# NADH dehydrogenase [ubiquinone] iron-sulfur protein 6, mitochondrial (NDUFS6) in Homo sapiens (entries 1 to 276 of 828)

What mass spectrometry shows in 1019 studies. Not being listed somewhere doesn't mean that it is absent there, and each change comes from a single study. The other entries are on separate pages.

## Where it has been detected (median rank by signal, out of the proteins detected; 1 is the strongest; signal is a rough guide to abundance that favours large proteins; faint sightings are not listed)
- motor cortex | #120 of 3000 (1 study)
- interventricular septum | #220 of 5400 (1 study)
- glioblastoma primary cells | #230 of 3200 (1 study)
- right ventricle myocardium | #250 of 2600 (1 study)
- right atrial appendage | #310 of 3900 (1 study)
- intestine | #240 of 2200 (1 study)
- left atrium | #380 of 5300 (1 study)
- sensorimotor cortex | #360 of 3200 (1 study)
- left ventricle | #460 of 5000 (5 studies, 270 to 1200)
- Merkel cell carcinoma xenograft tumor (Homo sapiens with Mus musculus) | #690 of 11000 (1 study)
- right atrium | #530 of 5200 (2 studies, 340 to 710)
- heart | #400 of 2800 (5 studies, 180 to 1200)
- hippocampus | #570 of 4100 (4 studies, 340 to 730)
- middle temporal gyrus | #510 of 3200 (1 study)
- occipital cortex | #580 of 3800 (1 study)
- parietal cortex | #570 of 3700 (1 study)
- entorhinal cortex | #660 of 4800 (1 study)
- neurons | #730 of 5800 (1 study)
- BeWo b30 cells | #630 of 4000 (1 study)
- small intestine epithelium | #300 of 890 (1 study)
- heart left ventricle | #560 of 3100 (5 studies, 260 to 1500)
- muscle-tendon tissue | #560 of 3000 (1 study)
- H1975 cells | #560 of 3000 (1 study)
- skeletal muscle fibers | #480 of 2200 (7 studies, 210 to 730)
- type 1 skeletal muscle fibers | #450 of 1900 (1 study)
- jejunal enterocytes | #830 of 6200 (1 study)
- HEK293T cells (Homo sapiens with Severe acute respiratory syndrome coronavirus 2) | #770 of 5200 (1 study)
- cerebral cortex | #800 of 5500 (5 studies, 460 to 1300)
- EBC-1 cells | #770 of 5000 (2 studies, 450 to 1100)
- mobilized peripheral blood CD34+ cells | #1000 of 8300 (1 study)
- CA1 region of hippocampus | #800 of 5300 (1 study)
- CuFi-5 cells | #670 of 3700 (1 study)
- double-positive cells | #840 of 5800 (1 study)
- soleus muscle | #780 of 4700 (2 studies, 280 to 1300)
- MD55A3 cells | #1000 of 7700 (1 study)
- substantia nigra | #660 of 3200 (4 studies, 470 to 1700)
- temporal lobe | #720 of 3800 (1 study)
- perirhinal cortex | #840 of 4900 (1 study)
- leukemic stem/progenitor cells | #1100 of 7800 (1 study)
- skeletal muscle | #560 of 2100 (17 studies, middle half 420 to 860)
- teratoma | #730 of 3400 (1 study)
- H1944 cells | #660 of 2700 (1 study)
- frontal cortex | #770 of 3700 (5 studies, 270 to 1500)
- primary hepatocytes | #920 of 4900 (3 studies, 840 to 1400)
- hippocampal graft (Homo sapiens with Mus musculus) | #1200 of 7600 (1 study)
- brain | #910 of 4700 (5 studies, 600 to 4100)
- left ventricle myocardium | #700 of 2700 (2 studies, 450 to 940)
- OV231 cells | #1100 of 7200 (1 study)
- BT40 cells | #920 of 4600 (1 study)
- microglia | #1200 of 7200 (1 study)
- nasal epithelium ALI culture (Homo sapiens with Severe acute respiratory syndrome coronavirus 2) | #910 of 4300 (1 study)
- cardiac organoids | #1000 of 5200 (2 studies, 880 to 1100)
- nasal epithelium ALI culture | #910 of 4300 (1 study)
- ascending colon | #660 of 2300 (1 study)
- induced hepatocytes | #1100 of 5900 (1 study)
- kidney tubulointerstitium | #1200 of 6800 (1 study)
- retina | #910 of 4100 (2 studies, 740 to 1100)
- kidney | #790 of 3100 (8 studies, middle half 730 to 1100)
- left atrial appendage | #670 of 2200 (1 study)
- cultured adipocytes | #1100 of 6000 (1 study)
- amniotic fluid cells | #750 of 2700 (1 study)
- alveolar type 2 epithelial cells | #740 of 2600 (1 study)
- BLM cells | #1300 of 7700 (1 study)
- stem cell-derived islets | #1000 of 4700 (1 study)
- bile duct | #1000 of 4600 (1 study)
- high-grade glioma | #1000 of 4600 (1 study)
- myocardium | #810 of 2800 (1 study)
- amygdala | #630 of 1700 (1 study)
- valve interstitial cells | #1300 of 7600 (1 study)
- cerebellum | #940 of 3700 (5 studies, 590 to 2000)
- AMO-1 cells | #980 of 3900 (2 studies, 920 to 1000)
- LP-1 cells | #1400 of 8100 (1 study)
- prefrontal cortex | #1100 of 5000 (2 studies, 890 to 1300)
- pericytes (Homo sapiens with Severe acute respiratory syndrome coronavirus 2) | #1300 of 6500 (1 study)
- head and neck squamous cell carcinoma tumor | #1500 of 9200 (1 study)
- NCI-H1975 cells | #1400 of 7900 (1 study)
- QH cells | #940 of 3500 (1 study)
- type 2 skeletal muscle fibers | #700 of 1900 (1 study)
- JJN-3 cells | #1500 of 8400 (1 study)
- SK-BR-3 cells | #1100 of 4500 (2 studies, 640 to 1600)
- kidney tubules | #1200 of 5000 (1 study)
- occipital artery | #1100 of 4200 (1 study)
- MOLM-13 cells | #1300 of 5800 (3 studies, 1100 to 2500)
- telencephalic organoids | #1300 of 5900 (1 study)
- Expi293F cells | #980 of 3400 (1 study)
- NUGC-4 cells | #820 of 2300 (1 study)
- SK-N-BE(2)-C cells | #1200 of 4700 (1 study)
- umbilical cord blood | #800 of 2200 (1 study)
- OPM-2 cells | #1600 of 8100 (1 study)
- MCF10A cells | #1400 of 6300 (7 studies, 900 to 3000)
- pericytes (Homo sapiens with Human immunodeficiency virus 1 with Severe acute respiratory syndrome coronavirus 2) | #1400 of 6500 (1 study)
- A549-ACE2 cells (Homo sapiens with Severe acute respiratory syndrome-related coronavirus) | #1300 of 5700 (1 study)
- HCA2 fibroblasts | #770 of 2000 (1 study)
- SIG-M5 cells | #1300 of 5800 (1 study)
- skin tumor | #1400 of 6500 (1 study)
- DKFZ-BT40 cells | #1300 of 5600 (1 study)
- colon organoids | #1500 of 7500 (1 study)
- iPSC-derived neuronal cells | #1600 of 7600 (1 study)
- OVCAR-3 cells | #1500 of 7300 (3 studies, 830 to 3500)
- sperm | #1200 of 4000 (5 studies, 1000 to 5200)
- colon goblet cells | #1500 of 6800 (1 study)
- H460 cells | #1300 of 4800 (2 studies, 310 to 2200)
- dorsolateral prefrontal cortex | #980 of 2800 (1 study)
- SK-MEL-147 cells | #1600 of 8000 (1 study)
- SK-N-BE(2) cells | #1500 of 6600 (2 studies, 720 to 2300)
- HGEK-16 gingival keratinocytes (Homo sapiens with Aggregatibacter actinomycetemcomitans) | #1100 of 3300 (1 study)
- neural retina | #530 of 810 (1 study)
- pancreas | #1200 of 4500 (5 studies, 1200 to 2700)
- premotor cortex | #1100 of 3700 (1 study)
- NBL-S cells | #1200 of 3900 (1 study)
- skin organoid epidermis | #1600 of 7100 (1 study)
- HGEK-16 gingival keratinocytes (Homo sapiens with Aggregatibacter aphrophilus with Aggregatibacter actinomycetemcomitans) | #1100 of 3300 (1 study)
- medulla oblongata | #1000 of 2900 (1 study)
- proximal tubular epithelial cells | #1500 of 6400 (1 study)
- differentiated neurons | #1100 of 3200 (1 study)
- CD4+ T cells | #1700 of 7700 (3 studies, 1500 to 2000)
- intracellular in epithelial cells (Pseudomonas aeruginosa with Homo sapiens) | #1200 of 4200 (1 study)
- TT cells | #1700 of 8100 (1 study)
- placental villi | #1100 of 3200 (1 study)
- NCI-H929 cells | #1800 of 8500 (1 study)
- terminal ileum | #760 of 1500 (1 study)
- HGEK-16 gingival keratinocytes (Homo sapiens with Aggregatibacter aphrophilus) | #1100 of 3300 (1 study)
- A549 cells (Homo sapiens with Severe acute respiratory syndrome coronavirus 2) | #1300 of 4500 (3 studies, 1300 to 2200)
- pancreatic neuroendocrine neoplasm | #1700 of 7000 (1 study)
- lung microvascular endothelial cells | #1400 of 4600 (1 study)
- visceral adipose tissue | #1000 of 2500 (1 study)
- MAST109 cells | #1900 of 8700 (1 study)
- PEO1 cells | #1600 of 6300 (1 study)
- HGEK-16 gingival keratinocytes | #1100 of 3100 (1 study)
- mammary xenograft tumor (Homo sapiens with Mus musculus) | #1800 of 8100 (1 study)
- DKFZ-BT66 cells | #1600 of 5700 (1 study)
- RPMI-8226 cells | #1600 of 6200 (2 studies)
- differentiated neural progenitor cells | #1600 of 5900 (1 study)
- intestinal organoid monolayers (Homo sapiens with microbial community) | #1600 of 6300 (1 study)
- HepaRG cells | #970 of 2200 (2 studies, 870 to 1100)
- iPSC-derived midbrain dopaminergic neurons | #1700 of 6800 (2 studies, 980 to 2400)
- Caco-2 cells | #1700 of 6800 (3 studies, 810 to 3500)
- colon | #1400 of 4400 (5 studies, 1000 to 2300)
- KYSE-270 cells | #1900 of 8300 (1 study)
- T-REx-293 cells | #2000 of 8900 (1 study)
- low-grade serous ovarian carcinoma cell lines | #1500 of 5500 (1 study)
- KCNR cells | #2000 of 8700 (1 study)
- PLB-985 cells | #1600 of 5900 (1 study)
- KG-1 cells | #1700 of 6000 (1 study)
- HL-60 cells | #1600 of 5500 (4 studies, 1400 to 4000)
- colon mucosa | #1300 of 3700 (4 studies, 1200 to 1900)
- CD34+ hematopoietic stem/progenitor cells | #1800 of 7000 (1 study)
- adipocytes | #1300 of 3700 (2 studies, 1000 to 1600)
- endothelial colony forming cells | #2000 of 8300 (1 study)
- WM239A cells | #1800 of 7200 (1 study)
- lung adenocarcinoma cells | #1800 of 7100 (2 studies, 1000 to 2600)
- T cells | #1300 of 3700 (3 studies, 1100 to 3200)
- HEK293 cells | #1800 of 6600 (37 studies, middle half 1400 to 2500)
- white matter | #1200 of 3100 (4 studies, 810 to 1200)
- 451Lu cells | #1400 of 4000 (1 study)
- testicular peritubular cells | #1100 of 2600 (2 studies, 670 to 1600)
- mesenchymal stem cells | #1800 of 6800 (3 studies, 1300 to 2600)
- myotubes | #1100 of 2500 (1 study)
- liver | #1600 of 4800 (18 studies, middle half 1300 to 2100)
- QBI-293 cells | #1900 of 7000 (1 study)
- placental villi (Homo sapiens with Zika virus) | #1300 of 3200 (1 study)
- kidney cortex | #1500 of 4600 (2 studies, 1500 to 1600)
- T-ALL cells | #1600 of 4800 (2 studies, 1400 to 1700)
- gastric cancer cell lines | #2000 of 7500 (1 study)
- induced neurons | #1900 of 7000 (4 studies, 1400 to 3700)
- pancreatic islets | #1500 of 4100 (2 studies, 730 to 2200)
- proximal colon | #900 of 1600 (1 study)
- Huh7 xenograft tumor (Homo sapiens with Mus musculus) | #1500 of 4400 (1 study)
- iPSC-derived cardiomyocytes | #1800 of 6000 (7 studies, 490 to 3800)
- B-ALL cells | #980 of 1800 (1 study)
- Huh7 cells (Homo sapiens with MERS coronavirus) | #1900 of 6900 (1 study)
- naive T cells | #1700 of 5400 (1 study)
- A2780 cells | #2000 of 7300 (3 studies, 1300 to 2300)
- MV4-11 cells | #1800 of 6300 (6 studies, 560 to 3500)
- pancreatic ductal adenocarcinoma xenograft (Homo sapiens with Mus musculus) | #1200 of 2800 (1 study)
- melanoma tumor | #1200 of 2700 (1 study)
- brainstem organoids | #1300 of 3000 (1 study)
- LPS141 cells | #2100 of 8200 (1 study)
- SUIT-2 cells | #1200 of 2500 (1 study)
- LNCaP cells | #1800 of 6000 (7 studies, 970 to 2900)
- HepG2 cells | #1800 of 6000 (18 studies, middle half 1300 to 2400)
- CD4+CCR6+ T cells | #1600 of 5000 (1 study)
- SK-OV-3 cells | #960 of 1700 (3 studies, 470 to 1200)
- iPSC-derived microglia | #1900 of 6500 (3 studies, 1400 to 4000)
- induced regulatory T cells | #1400 of 3500 (1 study)
- OMM2.5 cells | #1400 of 3400 (1 study)
- esophagus | #1600 of 4600 (4 studies, 740 to 3100)
- distal colon | #930 of 1600 (1 study)
- adrenal gland | #1900 of 6300 (3 studies, 1100 to 4400)
- chorionic villi | #920 of 1500 (1 study)
- jejunal mucosa | #1900 of 6400 (1 study)
- olfactory bulb | #1300 of 3000 (2 studies, 930 to 1700)
- coronary artery endothelial cells | #1600 of 4700 (3 studies, 1200 to 2800)
- HFE145 cells | #1200 of 2400 (1 study)
- bone marrow plasma cells | #1700 of 4900 (2 studies, 500 to 2900)
- SD-1 cells | #1800 of 5700 (1 study)
- kidney endothelial cells | #2200 of 8500 (1 study)
- cancer cell lines | #2000 of 6900 (2 studies, 1400 to 2600)
- bone marrow leukemic blasts | #1100 of 2200 (1 study)
- OCI-AML5 cells | #1900 of 5900 (1 study)
- kidney organoids | #1500 of 3800 (2 studies, 1300 to 1800)
- Mast97 cells | #2300 of 8700 (1 study)
- colorectal tumor | #1700 of 5100 (4 studies, 890 to 2600)
- astrocytes (Homo sapiens with Severe acute respiratory syndrome coronavirus 2) | #1800 of 5600 (1 study)
- UT-7 cells | #1900 of 5900 (1 study)
- iPSC-derived retinal pigment epithelium | #2100 of 7600 (1 study)
- cultured breast cell line | #2000 of 6900 (1 study)
- colorectal cancer organoids | #1900 of 6200 (3 studies, 1200 to 3000)
- cortical organoids | #1700 of 4900 (3 studies, 1700 to 3000)
- mural thrombus | #1000 of 1700 (1 study)
- Calu-3 cells | #2100 of 7400 (2 studies, 1200 to 3100)
- peripheral blood mononuclear cells | #1900 of 6100 (4 studies, 1400 to 2200)
- SKM-1 cells | #1900 of 6000 (1 study)
- HT-1080 cells | #2000 of 6600 (4 studies, 1200 to 4200)
- meninges | #1200 of 2400 (1 study)
- keratinocytes | #1600 of 4000 (5 studies, 1000 to 2600)
- Ramos cells | #1700 of 4500 (5 studies, 1100 to 3100)
- astrocytes (Homo sapiens with Human immunodeficiency virus 1 with Severe acute respiratory syndrome coronavirus 2) | #1900 of 5600 (1 study)
- Huh7 cells | #2100 of 7300 (10 studies, middle half 2100 to 2600)
- A549 cells | #2000 of 6200 (25 studies, middle half 1400 to 2600)
- monocyte-derived dendritic cells | #1100 of 2100 (1 study)
- HCT116 cells | #1900 of 5700 (26 studies, middle half 1600 to 2600)
- TEX cells | #2000 of 6800 (1 study)
- 293T cells (Homo sapiens with Severe acute respiratory syndrome coronavirus 2) | #2200 of 7600 (1 study)
- 293T cells | #1800 of 5400 (2 studies, 1500 to 2100)
- VL-17A cells | #2000 of 6100 (1 study)
- temporal artery | #1600 of 4200 (1 study)
- OV81.2 cells | #2100 of 7200 (1 study)
- dermal fibroblasts | #1800 of 5300 (6 studies, 1200 to 2700)
- HEL92.1.7 cells | #1900 of 5800 (1 study)
- pericytes | #2000 of 6500 (1 study)
- patient-derived glioblastoma cells | #1600 of 4100 (1 study)
- MKN45 cells | #1200 of 2400 (1 study)
- NCI-H660 cells | #2400 of 9500 (1 study)
- Kasumi-1 cells | #1800 of 5200 (2 studies, 1400 to 2200)
- Ewing sarcoma cells | #2200 of 7300 (1 study)
- ReN-derived astrocytes | #1200 of 2300 (1 study)
- LUHMES cells | #1700 of 4700 (2 studies, 1500 to 1900)
- colon submucosa/wall | #1400 of 3000 (1 study)
- 143B cells | #1700 of 4500 (1 study)
- hepatocytes | #1700 of 4100 (7 studies, 920 to 2700)
- hESC-derived organoids | #2200 of 7200 (1 study)
- conventional CD4+ T cells | #1400 of 3000 (1 study)
- thoracic aorta | #2100 of 6800 (1 study)
- cardiac microtissue | #1500 of 3300 (1 study)
- thymus | #1400 of 3100 (1 study)
- Huh7 cells (Homo sapiens with Severe acute respiratory syndrome coronavirus 2) | #2000 of 5900 (2 studies, 1900 to 2100)
- pancreatic tumor | #2400 of 8200 (2 studies, 1300 to 3400)
- OCI-AML2 cells | #1700 of 4400 (2 studies, 1600 to 1900)
- BT-549 cells | #2200 of 7000 (3 studies, 1600 to 2600)
- KMS-34 cells | #1800 of 4700 (1 study)
- HaCaT cells | #1700 of 3900 (7 studies, 660 to 4200)
- lung endothelial cells | #2400 of 8500 (1 study)
- RD cells | #2300 of 7700 (2 studies, 1700 to 3000)
- SK-N-SH cells | #1500 of 3300 (1 study)
- pleura | #2000 of 5500 (1 study)
- DLD-1 cells | #1600 of 3800 (7 studies, 1000 to 4300)
- MCF7 and T47D cells | #2300 of 7400 (1 study)
- monocyte-derived macrophages | #2000 of 5700 (5 studies, 1000 to 2300)
- HEK293 Flp-In cells | #2500 of 8400 (1 study)
- pluripotent stem cell-derived neurons | #1700 of 4100 (1 study)
- U1 cells (Homo sapiens with Human immunodeficiency virus 1) | #2100 of 6400 (1 study)
- CD8+ T cells | #1200 of 2000 (2 studies, 760 to 1600)
- jejunal enteroids | #2200 of 6700 (1 study)
- PL-21 cells | #2000 of 5700 (1 study)
- astrocytes | #1900 of 4800 (2 studies, 1400 to 2300)
- liver endothelial cells | #2500 of 8400 (1 study)
- chronic lymphocytic leukemia cells | #1700 of 4000 (2 studies, 1500 to 1900)
- brain endothelial cells | #2500 of 8500 (1 study)
- epithelial cells | #1400 of 2900 (1 study)
- THP-1 cells | #2000 of 5500 (14 studies, middle half 1600 to 2600)
- retinal pigment epithelium | #2300 of 7100 (1 study)
- MCF-7 cells | #2100 of 5900 (23 studies, middle half 1500 to 2300)
- Caco-2 cells (Homo sapiens with Severe acute respiratory syndrome coronavirus 2) | #2100 of 6100 (2 studies, 1700 to 2600)
- KG-1a cells | #2100 of 6000 (1 study)
- RS4;11 cells | #2100 of 5800 (1 study)